# PE O-18:0_22:5

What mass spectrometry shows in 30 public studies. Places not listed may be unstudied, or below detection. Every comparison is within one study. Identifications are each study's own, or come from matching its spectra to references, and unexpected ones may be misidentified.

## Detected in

- liver (Mus musculus) — 4 studies
- blood plasma (Homo sapiens) — 3 studies
- blood plasma (Mus musculus) — 3 studies
- MIA PaCa-2 cells (Homo sapiens) — 2 studies
- bone marrow-derived macrophages (Mus musculus) — 2 studies
- skeletal muscle (Danio rerio) — 1 study
- whole body (Haemonchus contortus) — 1 study
- tongue (Homo sapiens) — 1 study
- subcutaneous adipose tissue (Homo sapiens) — 1 study
- visceral adipose tissue (Homo sapiens) — 1 study
- MCF-7 cells (Homo sapiens) — 1 study
- T-47D cells (Homo sapiens) — 1 study
- A549 cells (Homo sapiens) — 1 study
- dorsolateral prefrontal cortex (Homo sapiens) — 1 study
- HT-1080 cells (Homo sapiens) — 1 study
- adrenal gland (Mus musculus) — 1 study
- brown adipose tissue (Mus musculus) — 1 study
- kidney (Mus musculus) — 1 study
- small intestine (Mus musculus) — 1 study
- heart (Mus musculus) — 1 study
- lung airways (Mus musculus) — 1 study
- heart ventricle (Mus musculus) — 1 study
- liver tumor (Mus musculus) — 1 study
- CD8+ T cells (Mus musculus) — 1 study
- spleen (Myotis lucifugus) — 1 study
- spleen (Myotis lucifugus with Pseudogymnoascus destructans) — 1 study
- white adipose tissue (Myotis lucifugus) — 1 study

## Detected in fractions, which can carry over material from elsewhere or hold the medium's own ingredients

- skeletal muscle, mitochondria (Homo sapiens) — 1 study
- heart, mitochondria (Mus musculus) — 1 study
- kidney cortex, mitochondria (Rattus norvegicus) — 1 study

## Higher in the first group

- bone marrow-derived macrophages differentiated in culture from C57BL/6J mice; TLR3 ligand (24 h) vs untreated: 2.1-fold (n=4)
- bone marrow-derived macrophages differentiated in culture from C57BL/6J mice; TLR4 ligand (24 h) vs untreated: 2-fold (n=4)
- bone marrow-derived macrophages differentiated in culture from C57BL/6J mice; TLR3 ligand (48 h) vs untreated: 1.7-fold (n=4)
- bone marrow-derived macrophages from C57BL/6J mice; TLR3 ligand (48 h) vs untreated: 1.7-fold (n=4)
- bone marrow-derived macrophages from C57BL/6J mice; TLR4 ligand (48 h) vs untreated: 1.5-fold (n=4)
- activated OT-I CD8+ T cells from mice expanded in culture; phosphoethanolamine (1 day) vs control medium: 2.7-fold (n=5)
- activated OT-I CD8+ T cells from mice expanded in culture; phosphoethanolamine (3 days) vs control medium: 2-fold (n=5)
- activated OT-I CD8+ T cells from mice expanded in culture; phosphoethanolamine (5 days) vs control medium: 3-fold (n=5)
- ventricles of 26-week-old female mice; alkylglycerol diet vs standard chow, in dilated cardiomyopathy: 5.8-fold (n=7)
- ventricles of 26-week-old female mice; alkylglycerol diet vs standard chow, in non-transgenic mice: 5.9-fold (n=11)
- ventricles of 26-week-old male mice; alkylglycerol diet vs standard chow, in dilated cardiomyopathy: 6.3-fold (n=8)
- ventricles of 26-week-old male mice; alkylglycerol diet vs standard chow, in non-transgenic mice: 3.3-fold (n=7)
- human MCF-7 breast cancer cells; giredestrant (7 days) vs DMSO: 1.7-fold (n=4)
- human MCF-7 breast cancer cells; giredestrant (14 days) vs DMSO: 1.5-fold (n=4)
- human MCF-7 breast cancer cells; giredestrant (1 nM, 7 days) vs DMSO: 1.7-fold (n=4)
- human MCF-7 breast cancer cells; giredestrant plus palbociclib (7 days) vs DMSO: 1.8-fold (n=4)
- human T-47D breast cancer cells; giredestrant (1 nM, 7 days) vs DMSO: 1.6-fold (n=4)
- human T-47D breast cancer cells; palbociclib (200 nM, 7 days) vs DMSO: 2.1-fold (n=4)
- human T-47D breast cancer cells; giredestrant plus palbociclib (7 days) vs DMSO: 1.6-fold (n=4)

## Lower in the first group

- ventricles of 26-week-old male mice; dilated cardiomyopathy vs non-transgenic, both on standard chow: 1.8-fold (n=7)
- primary human subcutaneous white preadipocytes expanded in culture and differentiated into adipocytes; 3 days after induction of differentiation vs preadipocytes: 1.9-fold (n=3)
- ventricles of approximately 20-week-old female FVB/N mice; dnPI3K transgene (homozygous) vs non-transgenic, females: 1.9-fold (n=11)
- ventricles of approximately 20-week-old female FVB/N mice; dnPI3K transgene (heterozygous) vs non-transgenic, females: 1.6-fold (n=10)
- ventricles of approximately 20-week-old male FVB/N mice; dnPI3K transgene (homozygous) vs non-transgenic, males: 1.8-fold (n=7)